Title: Amuc_1720, AMP-dependent synthetase and ligase, Akkermansia muciniphila [B2UMI2]

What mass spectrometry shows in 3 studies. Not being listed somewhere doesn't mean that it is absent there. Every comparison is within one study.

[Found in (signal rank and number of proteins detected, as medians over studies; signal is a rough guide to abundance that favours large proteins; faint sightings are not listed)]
cultured cells | #620 of 1100 (2 studies, 440 to 800)
feces (Mus musculus with Bacteroides caecimuris with Akkermansia muciniphila) | #2600 of 3900 (1 study)

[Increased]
feces of gnotobiotic mice colonized with Bacteroides caecimuris | added Akkermansia muciniphila vs Bacteroides caecimuris alone, in control mice | quantified only in wild type, +Akkermansia (n=6)
feces of gnotobiotic mice colonized with Bacteroides caecimuris | added Akkermansia muciniphila vs Bacteroides caecimuris alone, in Hsp60-deleted mice | quantified only in Hsp60 deletion, +Akkermansia (n=6)